**gyrB DNA gyrase subunit B, Bordetella pertussis**

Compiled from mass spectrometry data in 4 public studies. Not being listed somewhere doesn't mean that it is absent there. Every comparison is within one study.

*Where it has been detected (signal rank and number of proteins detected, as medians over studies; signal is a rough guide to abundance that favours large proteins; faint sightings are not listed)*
• cultured cells [#390 of 1500 (4 studies, 110 to 580)]

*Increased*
• Bordetella pertussis Tohama I cultured in Steiner-Scholte medium; hfq deletion vs wild type, both in iron-replete medium: 1.5x (n=4)

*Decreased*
• Bordetella pertussis Tohama I cultured in Steiner-Scholte medium; hfq deletion vs wild type, both in iron-depleted medium: 1.5x (n=4)
• Bordetella pertussis Tohama I cultured in Steiner-Scholte medium; iron-depleted vs iron-replete medium, hfq mutant: 2.1x (n=4)